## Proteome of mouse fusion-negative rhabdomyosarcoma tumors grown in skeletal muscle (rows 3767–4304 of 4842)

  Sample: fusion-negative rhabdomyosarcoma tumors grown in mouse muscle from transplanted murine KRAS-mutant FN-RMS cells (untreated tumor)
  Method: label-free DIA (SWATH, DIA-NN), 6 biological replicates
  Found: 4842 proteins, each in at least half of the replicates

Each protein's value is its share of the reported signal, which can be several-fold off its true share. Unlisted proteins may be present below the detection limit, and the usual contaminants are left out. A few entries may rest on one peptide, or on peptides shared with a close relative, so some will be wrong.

gene name,accession,share (ppm),detected in
Dnajc25,A2ALW5,24,6/6
Pcdhgc3,Q91XX1,23,5/6
Mrpl44,Q9CY73,23,6/6
Utp6,Q8VCY6,23,5/6
Mrpl17,Q9D8P4,23,6/6
Ror2,Q9Z138,23,6/6
Specc1l,Q2KN98,23,5/6
Kif1b,Q60575,23,6/6
Scamp1,Q8K021,23,6/6
Msra,Q9D6Y7,23,6/6
Unc93b1,Q8VCW4,23,6/6
Ccdc93,Q7TQK5,23,6/6
Gpkow,Q56A08,23,6/6
Ormdl3/Ormdl2,Q9CPZ6,23,5/6
Tmem87a,Q8BXN9,23,6/6
Crmp1,P97427,23,6/6
Pycr1,Q922W5,23,6/6
Abr,Q5SSL4,23,6/6
Brox,Q8K2Q7,23,6/6
Gde1,Q9JL56,23,5/6
Ugt2b1,Q8R084,23,6/6
Ube2h,P62257,23,6/6
Elmo1,Q8BPU7,23,6/6
Ube2f,Q9CY34,23,5/6
Men1,O88559,23,5/6
Stam2,O88811,23,6/6
Fpgs,P48760,23,4/6
Iws1,Q8C1D8,23,6/6
Rnf2,Q9CQJ4,23,6/6
Arhgap22,Q8BL80,23,4/6
Nol10,Q5RJG1,23,5/6
Mrpl46,Q9EQI8,23,6/6
Dcaf7,P61963,23,6/6
Echdc1,Q9D9V3,23,6/6
Dffa,O54786,23,3/6
Enah,Q03173,23,4/6
Cnot10,Q8BH15,23,6/6
Txn2,P97493,23,6/6
Cds2,Q99L43,23,5/6
Slc27a1,Q60714,23,6/6
Camp,P51437,23,4/6
Bysl,O54825,23,6/6
Alg9,Q8VDI9,23,5/6
Ppt2,O35448,23,6/6
Pla2g15,Q8VEB4,23,6/6
Ppwd1,Q8CEC6,23,6/6
Gpc1,Q9QZF2,23,5/6
Luc7l,Q9CYI4,23,6/6
Mrpl19,Q9D338,23,6/6
Endod1,Q8C522,23,6/6
Nrm,Q8VC65,23,6/6
Mpc2,Q9D023,22,6/6
Sestd1,Q80UK0,22,6/6
Pdp2,Q504M2,22,3/6
Thbs3,Q05895,22,5/6
Thtpa,Q8JZL3,22,4/6
Ggcx,Q9QYC7,22,4/6
Wdr48,Q8BH57,22,6/6
Enpp3,Q6DYE8,22,6/6
Abhd12,Q99LR1,22,6/6
Cab39l,Q9DB16,22,6/6
Tk1,P04184,22,6/6
Agl,F8VPN4,22,6/6
Srp19,Q9D7A6,22,6/6
Rwdd4,Q9CPR1,22,6/6
Aup1,P70295,22,6/6
Atp6v1f,Q9D1K2,22,6/6
Zfand6,Q9DCH6,22,6/6
Oxr1,Q4KMM3,22,6/6
Twsg1,Q9EP52,22,5/6
Tmbim6,Q9D2C7,22,6/6
Cdc123,Q8CII2,22,6/6
Lrch2,Q3UMG5,22,5/6
Cyp4f3,Q99N16,22,6/6
Zmiz1,Q6P1E1,22,6/6
Heatr5a,Q5PRF0,22,6/6
Ppip5k2,Q6ZQB6,22,4/6
Washc2,Q6PGL7,22,6/6
Ints14,Q8R3P6,22,5/6
Znfx1,Q8R151,22,5/6
Selenbp1,P17563,22,6/6
Rpia,P47968,22,6/6
Amacr,O09174,22,6/6
Ppp6r1,Q7TSI3,22,6/6
Keap1,Q9Z2X8,22,6/6
Mrpl12,Q9DB15,22,6/6
Cd177,Q8R2S8,22,5/6
Cdh13,Q9WTR5,22,6/6
Akap13,E9Q394,22,6/6
Q3U6N9,Q3U6N9,22,5/6
Mrps11,Q9DCA2,22,5/6
Vps26c,O35075,22,6/6
Bcap29,Q61334,22,6/6
Pdcl,Q9DBX2,22,6/6
Ercc3,P49135,22,6/6
Idua,P48441,22,6/6
Obsl1,D3YYU8,22,6/6
Aldh1l2,Q8K009,22,6/6
Tsc22d2,E9Q7M2,21,6/6
Eipr1,Q8K0G5,21,6/6
Gins4,Q99LZ3,21,6/6
Hemk2,Q6SKR2,21,6/6
Txnl4a,P83877,21,6/6
Sco1,Q5SUC9,21,5/6
Ddr2,Q62371,21,6/6
Mgst1,Q91VS7,21,6/6
Ap1s2,Q9DB50,21,6/6
Pdp1,Q3UV70,21,6/6
Kifc5b,E9PUA5,21,6/6
Meak7,Q8K0P3,21,5/6
Zcchc8,Q9CYA6,21,6/6
Slc29a1,Q9JIM1,21,6/6
Rrp1,P56183,21,5/6
Eri1,Q7TMF2,21,6/6
Or4a78,A2AUA2,21,6/6
Rnaset2a/Rnaset2b,C0HKG5,21,6/6
Rad9a,Q9Z0F6,21,3/6
Mtnd5,P03921,21,6/6
Cda,P56389,21,6/6
Scx,Q64124,21,3/6
Ints1,Q6P4S8,21,6/6
Mrpl4,Q9DCU6,21,6/6
L2hgdh,Q91YP0,21,6/6
Arl6ip1,Q9JKW0,21,6/6
Trmt10c,Q3UFY8,21,6/6
Aifm2,Q8BUE4,21,6/6
Wdr36,Q3TAQ9,21,5/6
Vps36,Q91XD6,21,6/6
Sdad1,Q80UZ2,21,4/6
Tefm,Q5SSK3,21,4/6
Atf7ip,Q7TT18,21,6/6
Mrps21,P58059,21,6/6
Col4a1,P02463,21,6/6
Epn2,Q8CHU3,21,6/6
Bacc1,Q9DCT6,21,6/6
Tjap1,Q9DCD5,21,5/6
Ctbs,Q8R242,21,6/6
Cemip2,Q5FWI3,21,6/6
Urb1,Q571H0,21,5/6
Acad12,D3Z7X0,21,5/6
Tsen34,Q8BMZ5,21,6/6
Cyb561d2,Q9WUE3,21,5/6
Mapre2,Q8R001,21,6/6
Tbl3,Q8C4J7,20,6/6
Parvb,Q9ES46,20,6/6
Fads2,Q9Z0R9,20,6/6
Dpy19l1,A6X919,20,6/6
Nckap1l,Q8K1X4,20,6/6
Xaf1,Q5NBU8,20,6/6
Nqo1,Q64669,20,6/6
Dnajb12,Q9QYI4,20,6/6
Nipsnap1,O55125,20,6/6
Mmgt1,Q8K273,20,3/6
Oxsm,Q9D404,20,5/6
Eif4a2,P10630,20,6/6
Grk2,Q99MK8,20,6/6
Cryab,P23927,20,6/6
Kpna1,Q60960,20,5/6
Tprkb,Q8QZZ7,20,6/6
Mtmr6,Q8VE11,20,6/6
Ear1,P97426,20,5/6
Sdcbp,O08992,20,4/6
Rab33b,O35963,20,6/6
Mrpl23,O35972,20,6/6
Dhx16,G3X8X0,20,6/6
Tmem97,Q8VD00,20,6/6
Cit,P49025,20,5/6
Smg8,Q8VE18,20,4/6
Taco1,Q8K0Z7,20,6/6
Zfpl1,Q9DB43,20,5/6
Slc12a9,Q99MR3,20,4/6
Prxl2b,Q9DB60,20,6/6
Prc1,Q99K43,20,4/6
Tapbpl,Q8VD31,20,5/6
Nfib,P97863,20,6/6
Ric8a,Q3TIR3,20,6/6
Chp1,P61022,20,6/6
Alg10b,Q3UGP8,20,6/6
Bin2,D3Z6Q9,20,5/6
Tnfaip2,Q61333,20,3/6
Vtn,P29788,20,6/6
Elovl1,Q9JLJ5,20,6/6
Fnbp1l,Q8K012,20,5/6
Armt1,A6H630,20,5/6
Dhx37,Q6NZL1,20,4/6
Lmcd1,Q8VEE1,20,6/6
B4galt1,P15535,20,6/6
Pigs,Q6PD26,20,6/6
Desi1,Q9CQT7,20,6/6
Golga3,P55937,20,6/6
Gsk3a,Q2NL51,20,6/6
Tppp3,Q9CRB6,20,5/6
Zfand1,Q8BFR6,20,5/6
Fam210a,Q8BGY7,20,6/6
Cox7a2,P48771,19,5/6
Comtd1,Q8BIG7,19,6/6
Lsm1,Q8VC85,19,6/6
Axl,Q00993,19,6/6
Mef2d,Q63943,19,6/6
Elane,Q3UP87,19,5/6
Retnlg,Q8K426,19,3/6
Tpmt,O55060,19,6/6
Rpp40,Q8R1F9,19,6/6
Golph3l,Q8R088,19,5/6
Ep300,B2RWS6,19,6/6
Rexo4,Q6PAQ4,19,5/6
Lrrc8c,Q8R502,19,6/6
Timm13,P62075,19,6/6
Rab3il1,Q8VDV3,19,6/6
Hikeshi,Q9DD02,19,6/6
Impdh1,P50096,19,6/6
Ints10,Q8K2A7,19,4/6
Fam50a,Q9WV03,19,5/6
Chkb,O55229,19,6/6
Commd9,Q8K2Q0,19,6/6
Man1b1,A2AJ15,19,3/6
Ubtd1,Q91WB7,19,6/6
Galm,Q8K157,19,5/6
Dohh,Q99LN9,19,6/6
Ramac,Q9CQY2,19,6/6
Acyp2,P56375,19,5/6
Pogz,Q8BZH4,19,3/6
Shoc2,O88520,19,6/6
Golm2,Q6P2L7,19,6/6
Gtf3c3,Q3TMP1,19,5/6
Cpox,P36552,19,6/6
Sh3bgrl2,Q8BG73,19,6/6
Wdr45b,Q9CR39,19,6/6
Slc39a7,Q31125,19,6/6
Nol11,Q8BJW5,19,5/6
Nhlrc3,Q8CCH2,19,5/6
Pih1d1,Q9CQJ2,19,6/6
Sec11c,Q9D8V7,19,6/6
Myh1,Q5SX40,19,3/6
Rbm6,S4R1W5,19,4/6
Hnrnph3,D3Z3N4,19,4/6
Pdpr,Q7TSQ8,19,6/6
Spryd4,Q91WK1,19,6/6
Mrpl48,Q8JZS9,19,5/6
Auh,Q9JLZ3,19,6/6
Rbpms2,Q8VC52,19,6/6
Eml3,Q8VC03,19,6/6
Slc12a7,Q9WVL3,19,5/6
Gas1,Q01721,19,6/6
Prmt6,Q6NZB1,19,6/6
Ppp2r5e,Q61151,19,6/6
Fam91a1,Q3UVG3,19,5/6
Utp25,Q8BTT6,19,6/6
Ranbp10,Q6VN19,19,6/6
Slc12a2,P55012,19,6/6
Pc,Q05920,18,6/6
Zdhhc20,Q5Y5T1,18,4/6
Igkv3-7,A0A075B5N9,18,4/6
Hdac3,O88895,18,4/6
Adgre5,Q9Z0M6,18,6/6
Gltp,Q9JL62,18,6/6
Pex11b,Q9Z210,18,5/6
Loxl1,P97873,18,6/6
Rbm12b1,Q80YR9,18,3/6
Syne1,Q6ZWR6,18,6/6
Ift22,Q9DAI2,18,5/6
Cyth3,O08967,18,6/6
Rbm33,Q9CXK9,18,5/6
Diaph2,O70566,18,5/6
Atp6v0a1,Q9Z1G4,18,6/6
Mmp3,P28862,18,6/6
Agt,P11859,18,6/6
Plekha5,E9Q6H8,18,5/6
Cpsf4,Q8BQZ5,18,5/6
Jak1,P52332,18,6/6
Cks2,P56390,18,6/6
Ripor1,Q68FE6,18,6/6
Herc4,Q6PAV2,18,6/6
Uros,P51163,18,5/6
Myl3,P09542,18,3/6
F11r,O88792,18,4/6
Mia3,Q8BI84,18,6/6
Mfap1a/Mfap1b,C0HKD8,18,5/6
Dnaaf5,B9EJR8,18,6/6
Timp2,P25785,18,6/6
Washc1,Q8VDD8,18,6/6
Cers6,Q8C172,18,6/6
Bcl2l13,P59017,18,6/6
Gabarapl2,P60521,18,6/6
Phf11,A6H5X4,18,4/6
Tnfaip8,Q921Z5,18,6/6
Enpp4,Q8BTJ4,18,6/6
Fcgr4,A0A0B4J1G0,18,5/6
Mafg,O54790,18,3/6
Pik3r4,Q8VD65,18,6/6
Aldh5a1,Q8BWF0,18,6/6
Vps52,Q8C754,18,5/6
Fam136a,Q9CR98,18,3/6
Derpc,P0CG14,18,6/6
Nadk2,Q8C5H8,18,6/6
Ctc1,Q5SUQ9,18,6/6
Aldh1a3,Q9JHW9,18,6/6
Ate1,Q9Z2A5,18,6/6
Hs1bp3,Q3TC93,18,6/6
Il16,O54824,18,6/6
Ppbp,Q9EQI5,18,4/6
Rad18,Q9QXK2,18,5/6
Rapgef6,Q5NCJ0,18,4/6
Stx2,Q00262,18,4/6
Znf706,Q9D115,17,6/6
Golga2,Q921M4,17,6/6
Akap1,O08715,17,5/6
Hells,Q60848,17,6/6
Tma16,Q9CR02,17,5/6
Mrps18a,Q99N85,17,6/6
Yipf5,Q9EQQ2,17,6/6
Aida,Q8C4Q6,17,6/6
Arln,Q99M08,17,6/6
Slfn5,Q8CBA2,17,6/6
Phykpl,Q8R1K4,17,6/6
Agfg2,Q80WC7,17,6/6
Gipc1,Q9Z0G0,17,6/6
Ggps1,Q9WTN0,17,6/6
Kif16b,B1AVY7,17,3/6
Ncbp2,Q9CQ49,17,6/6
Pltp,P55065,17,4/6
Exosc1,Q9DAA6,17,6/6
Rpa3,Q9CQ71,17,6/6
Bpgm,P15327,17,6/6
Fzd2,Q9JIP6,17,6/6
Ripk3,Q9QZL0,17,6/6
Cdkn2c,Q60772,17,4/6
Polr3c,Q9D483,17,6/6
Lpgat1,Q91YX5,17,6/6
Ash2l,Q91X20,17,6/6
Ptdss2,Q9Z1X2,17,6/6
Rabepk,Q8VCH5,17,6/6
Celf2,Q9Z0H4,17,6/6
Kdelr3,Q8R1L4,17,6/6
Plekhf1,Q3TB82,17,5/6
Tex264,E9Q137,17,6/6
Dcxr,Q91X52,17,6/6
Cryl1,Q99KP3,17,6/6
Ptn,P63089,17,6/6
Cav2,Q9WVC3,17,6/6
Fitm2,P59266,17,6/6
Inhca,Q9DBD0,17,6/6
Gsta4,P24472,17,6/6
Pip4k2b,Q80XI4,17,6/6
Snap47,Q8R570,17,5/6
Vps33a,Q9D2N9,17,6/6
Nadk,P58058,17,6/6
Cutc,Q9D8X1,17,6/6
Znf622,Q91VY9,17,4/6
Mtx2,O88441,17,6/6
Sos1,Q62245,17,4/6
Ndufaf1,Q9CWX2,17,5/6
Hsd17b7,O88736,17,6/6
Tmem258,P61166,17,6/6
Dnajc1,Q61712,17,6/6
Fnbp4,Q6ZQ03,17,6/6
Polr3a,B2RXC6,17,3/6
Tpcn1,Q9EQJ0,17,3/6
Tbc1d10b,Q8BHL3,17,6/6
Nme7,Q9QXL8,17,6/6
Tigar,Q8BZA9,16,6/6
Mrps2,Q924T2,16,6/6
Erbin,Q80TH2,16,6/6
Septin5,Q9Z2Q6,16,5/6
Nudt16,Q6P3D0,16,6/6
Mboat7,Q8CHK3,16,6/6
Psmg3,Q9CZH3,16,6/6
Prkd2,Q8BZ03,16,6/6
Pdcd2,P46718,16,6/6
Agtr2,P35374,16,6/6
Dnaaf10,Q8BGF3,16,6/6
Unc45a,Q99KD5,16,6/6
Urm1,Q9D2P4,16,5/6
Polr1b,P70700,16,6/6
Acot2,Q9QYR9,16,6/6
Pno1,Q9CPS7,16,5/6
Csnk1d,Q9DC28,16,6/6
Znf687,Q9D2D7,16,4/6
Mcfd2,Q8K5B2,16,6/6
Igfbp4,P47879,16,6/6
Abhd10,Q6PE15,16,6/6
Trafd1,Q3UDK1,16,6/6
Rrp15,Q9CYX7,16,4/6
Dcaf1,Q80TR8,16,6/6
Tor4a,Q8BH02,16,5/6
P2rx4,Q9JJX6,16,6/6
Iap,P03975,16,5/6
Hsdl1,Q8BTX9,16,6/6
Lrrc15,Q80X72,16,5/6
Coq6,Q8R1S0,16,6/6
Supv3l1,Q80YD1,16,6/6
Gpatch11,Q3UFS4,16,6/6
Rmdn1,Q9DCV4,16,6/6
Ltbp3,Q61810,16,6/6
Timp1,P12032,16,5/6
Alg2,Q9DBE8,16,6/6
Chst14,Q80V53,16,6/6
Mark2,Q05512,16,5/6
Tmem65,Q4VAE3,16,6/6
Clcn5,Q9WVD4,16,5/6
Commd7,Q8BG94,16,5/6
C9,P06683,16,4/6
Ankrd44,B2RXR6,16,6/6
Creld1,Q91XD7,16,6/6
Utp15,Q8C7V3,16,6/6
Cd82,P40237,16,6/6
Acbd6,Q9D061,16,5/6
Slc6a6/Slc6a12/Slc6a3/…,O35316,16,6/6
Irf9,Q61179,16,6/6
Lrrc25,Q8K1T1,16,6/6
Fdxr,Q61578,16,5/6
Icam2,P35330,16,6/6
Cln5,Q3UMW8,16,6/6
Rhot2,Q8JZN7,15,6/6
Ttc4,Q8R3H9,15,5/6
Cd36,Q08857,15,6/6
Prcc,Q9EQC8,15,6/6
Nav1,Q8CH77,15,6/6
Epn1,Q80VP1,15,6/6
Naa38,Q9D2U5,15,5/6
Slc31a1,Q8K211,15,6/6
Epm2aip1,Q8VEH5,15,6/6
Dyrk1b,Q9Z188,15,4/6
E2f4,Q8R0K9,15,6/6
Meis1/Meis2/Meis3,Q60954,15,4/6
Csta2,Q9D8D6,15,6/6
Deptor,Q570Y9,15,6/6
Smyd2,Q8R5A0,15,6/6
Stx8,O88983,15,6/6
Parg,O88622,15,5/6
Gnaq,P21279,15,6/6
Pik3ca,P42337,15,3/6
Tfcp2,Q9ERA0,15,4/6
Rprd1a,Q8VDS4,15,6/6
Exoc8,Q6PGF7,15,6/6
Igha,A0A0A6YXW6,15,3/6
Emc10,Q3TAS6,15,3/6
Rcl1,Q9JJT0,15,5/6
Pfkfb1,P70266,15,6/6
Tubg1,P83887,15,6/6
Rdh13,Q8CEE7,15,6/6
Cox15,Q8BJ03,15,5/6
Slc33a1,Q99J27,15,5/6
Kif3b,Q61771,15,5/6
Mapre3,Q6PER3,15,5/6
Upf3b,Q3ULL6,15,4/6
Tpbg,Q9Z0L0,15,6/6
Casp7,P97864,15,6/6
Gclc,P97494,15,6/6
Dpt,Q9QZZ6,15,3/6
Csnk1g3/Csnk1g2,Q8C4X2,15,6/6
Tubgcp3,P58854,15,6/6
Uhrf2,Q7TMI3,15,5/6
Rab23,P35288,15,6/6
Myd88,P22366,15,6/6
Slc12a4,Q9JIS8,15,6/6
Tbc1d5,Q80XQ2,15,6/6
Mpeg1,A1L314,14,6/6
Tor1b,Q9ER41,14,6/6
Ccm2,Q8K2Y9,14,5/6
Dysf,Q9ESD7,14,6/6
Kntc1,Q8C3Y4,14,5/6
Naa30,Q8CES0,14,5/6
Fdft1,P53798,14,4/6
Zbtb8os,Q505B7,14,6/6
Plet1,Q8VEN2,14,6/6
Creld2,Q9CYA0,14,6/6
Stx18,Q8VDS8,14,6/6
Mettl21A,Q9CQL0,14,5/6
Bckdk,O55028,14,5/6
Bcl10,Q9Z0H7,14,6/6
Tubb3,Q9ERD7,14,6/6
Rbm7,Q9CQT2,14,5/6
Gmeb2,P58929,14,4/6
Serhl,Q9EPB5,14,6/6
Rasa3,Q60790,14,6/6
Ctdnep1,Q3TP92,14,6/6
Tox4,Q8BU11,14,4/6
Isg20,Q9JL16,14,6/6
Dcp1a,Q91YD3,14,4/6
Mtmr9,Q9Z2D0,14,6/6
Mnat1,P51949,14,6/6
Zc3h13,E9Q784,14,4/6
Stim2,P83093,14,4/6
Ptk2,P34152,14,6/6
Aspa,Q8R3P0,14,3/6
Myo1g,Q5SUA5,14,3/6
Antkmt,Q501J2,14,3/6
Trappc12,Q8K2L8,14,6/6
Aldh1l1,Q8R0Y6,14,5/6
Oga,Q9EQQ9,14,6/6
Igf2,P09535,14,6/6
Mettl16,Q9CQG2,14,6/6
Samd4a,Q8CBY1,14,4/6
Urb2,E9Q7L1,14,4/6
Mpzl1,Q3TEW6,14,4/6
Cuta,Q9CQ89,14,6/6
Fntb,Q8K2I1,14,6/6
Ndufa1,O35683,14,5/6
Taok1,Q5F2E8,14,5/6
Snx17,Q8BVL3,14,6/6
Rfk,Q8CFV9,14,6/6
Wdr89,Q9D0R9,14,6/6
Ephx1,Q9D379,14,6/6
IntS13,Q8QZV7,13,6/6
Cnot8,Q9D8X5,13,4/6
Cnot7,Q60809,13,6/6
Islr,Q6GU68,13,6/6
Ncbp2as2,A0A0J9YTR2,13,6/6
Ccdc102a,Q3TMW1,13,3/6
Endog,O08600,13,5/6
Abcb1b,P06795,13,5/6
Tesl1,B1AXB9,13,6/6
Agrn,A2ASQ1,13,6/6
Rbbp6,P97868,13,4/6
Zwilch,Q8R060,13,6/6
Ggct,Q9D7X8,13,6/6
Tnrc6b,Q8BKI2,13,5/6
Tollip,Q9QZ06,13,6/6
Psme4,Q5SSW2,13,6/6
Ercc2,O08811,13,4/6
Cdkn1c,P49919,13,6/6
Stxbp2,Q64324,13,3/6
Tacc3,Q9JJ11,13,6/6
Saal1,Q9D2C2,13,6/6
Sumf1,Q8R0F3,13,6/6
Aldh1a1,P24549,13,4/6
Trpc4/Trpc5,Q9QUQ5,13,5/6
Tmem106b,Q80X71,13,6/6
Smad4,P97471,13,6/6
Kif3a,P28741,13,6/6
Fcgr3,P08508,13,6/6
Pcyox1l,Q8C7K6,13,6/6
Mrpl27,Q99N92,13,6/6
Stim1,P70302,13,6/6
Rabl6,Q5U3K5,13,6/6
Mrpl49,Q9CQ40,13,6/6
Rab24,P35290,13,5/6